Uncharacterized GTP-binding protein YGR210C (YGR210C), Saccharomyces cerevisiae

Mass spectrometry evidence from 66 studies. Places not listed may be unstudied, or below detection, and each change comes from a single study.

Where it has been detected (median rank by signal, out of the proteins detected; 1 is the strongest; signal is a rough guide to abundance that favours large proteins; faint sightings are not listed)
- cultured cells	rank 1400 of 3400 (64 studies, middle half 1100 to 1700)

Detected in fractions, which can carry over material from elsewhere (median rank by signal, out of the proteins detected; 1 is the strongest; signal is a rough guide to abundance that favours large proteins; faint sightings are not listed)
- cultured cells, cytosol	rank 680 of 2600 (1 study)

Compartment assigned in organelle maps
- cytosol	yeast cells

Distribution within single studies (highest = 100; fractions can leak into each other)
- fractions of cultured cells: cytosol 100, 24,000 g pellet 45, 12,000 g pellet 38, 78,000 g pellet 36, down to 6,000 g pellet 29

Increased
- Saccharomyces cerevisiae chemostat cultures at dilution rate 0.2 per hour; nitrogen limitation (C/N 30) vs carbon limitation: 1.6× (n=2)
- Saccharomyces cerevisiae chemostat cultures at dilution rate 0.2 per hour; nitrogen limitation (C/N 50) vs carbon limitation: 1.6× (n=2)

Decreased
- wild-type Saccharomyces cerevisiae cells grown in SCD medium; tunicamycin (4 h) vs untreated: 1.9× (n=4)
- wild-type Saccharomyces cerevisiae cells grown in SCD medium; tunicamycin (4 h) vs untreated, in rpn4 deletion cells: 1.5× (n=4)
- soluble fraction of Saccharomyces cerevisiae cultures; 46 °C for 30 min vs 25 °C: 2.9× (n=3)

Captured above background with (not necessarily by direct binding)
- GFP-Trap pull-downs from baker's yeast cells; Pwp2-GFP pull-down vs GFP alone, both with empty vector: quantified only in Pwp2 ev (n=4)
- GFP-Trap pull-downs from baker's yeast cells; Pwp2-GFP pull-down vs GFP alone, both with b2-DHFR clogger induced: quantified only in Pwp2 clogger (n=4)

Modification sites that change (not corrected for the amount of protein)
- T361 phosphorylation (P42942): W303 Saccharomyces cerevisiae cells synchronized in G1 with alpha factor and released; nocodazole mitotic arrest (90 min) vs early S-phase (30 min) after release from G1: 1.9× lower (n=3)